**Leucine-rich repeat (LRR) family protein (At3g17640) in Arabidopsis thaliana [Q9LUN3]**

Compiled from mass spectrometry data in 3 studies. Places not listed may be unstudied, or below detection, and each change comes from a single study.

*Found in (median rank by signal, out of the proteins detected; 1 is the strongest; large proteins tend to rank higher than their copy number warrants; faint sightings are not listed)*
• whole plant — no. 4600 of 10000 (1 study)

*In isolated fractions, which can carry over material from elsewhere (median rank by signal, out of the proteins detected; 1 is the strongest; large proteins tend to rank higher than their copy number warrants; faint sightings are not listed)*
• seed, polysomes — no. 1600 of 6400 (1 study)

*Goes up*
• seeds of Arabidopsis thaliana accession Cvi-0 vs seeds of Arabidopsis thaliana accession Col-0 | Cvi-0 vs Col-0, imbibed seeds, monosomal fraction | quantified only in Cvi IM mono (n=3)
• seeds of Arabidopsis thaliana accession Cvi-0 vs seeds of Arabidopsis thaliana accession Col-0 | Cvi-0 vs Col-0, imbibed seeds, polysomal fraction | 7.5× (n=3)

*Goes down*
• leaves of mature rosette of Arabidopsis thaliana | ciaf1-1 mutant vs wild type Col-0 | 1.5× (n=2)